## Aedes aegypti 5570063, Uncharacterized protein

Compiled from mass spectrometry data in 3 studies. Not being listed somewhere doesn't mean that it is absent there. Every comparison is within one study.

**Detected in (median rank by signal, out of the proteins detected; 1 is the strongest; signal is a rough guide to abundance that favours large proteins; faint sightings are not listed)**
  adult female | #290 of 450 (1 study)
  larva | #530 of 860 (1 study)
  testis (Aedes aegypti with Wolbachia pipientis) | #1600 of 2400 (1 study)
  midgut | #1900 of 2900 (1 study)